## RNA helicase (LOC100784739) in Glycine max

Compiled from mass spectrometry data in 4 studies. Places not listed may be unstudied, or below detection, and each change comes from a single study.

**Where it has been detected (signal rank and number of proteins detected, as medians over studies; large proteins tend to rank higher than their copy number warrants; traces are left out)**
- alternative protein food; rank 910 of 4300 (1 study)
- leaf; rank 1900 of 7200 (1 study)
- seed; rank 1700 of 3500 (1 study)
- root; rank 2200 of 5500 (1 study)